Plasmodium falciparum Peptidyl-prolyl cis-trans isomerase (PF3D7_0322000)

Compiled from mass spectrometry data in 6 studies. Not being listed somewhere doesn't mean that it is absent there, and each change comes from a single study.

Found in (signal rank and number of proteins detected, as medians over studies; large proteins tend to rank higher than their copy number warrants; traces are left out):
- stage V gametocytes	rank 19 of 2300 (1 study)
- cultured cells	rank 27 of 3800 (2 studies, 26 to 28)
- asexual blood stage (Plasmodium falciparum with Homo sapiens)	rank 43 of 5900 (1 study)
- cultured cells (Plasmodium falciparum with Homo sapiens)	rank 120 of 2500 (1 study)
- gametocytes	rank 740 of 4300 (1 study)

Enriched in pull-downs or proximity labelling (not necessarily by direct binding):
- anti-HA immunoprecipitates from Plasmodium falciparum DiCre clone II3 parasites in human erythrocytes at 16 h post-invasion | PfAP2-P-3HA pull-down vs control pull-down | 9.4-fold (n=3)